**pepP (Aminopeptidase P), Pseudomonas aeruginosa**

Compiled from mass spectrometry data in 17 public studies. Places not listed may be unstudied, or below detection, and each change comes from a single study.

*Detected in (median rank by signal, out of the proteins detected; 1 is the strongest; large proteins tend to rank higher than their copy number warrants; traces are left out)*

- cultured cells (Pseudomonas aeruginosa with Pseudomonas phage WCHPA-P1) | rank 260 of 3400 (1 study)
- pellicle biofilm | rank 300 of 1800 (1 study)
- cultured cells (Pseudomonas aeruginosa with Pseudomonas phage phiKZ) | rank 490 of 3000 (2 studies, 340 to 640)
- cultured cells | rank 520 of 2800 (15 studies, middle half 460 to 670)
- intracellular in epithelial cells (Pseudomonas aeruginosa with Homo sapiens) | rank 900 of 4200 (1 study)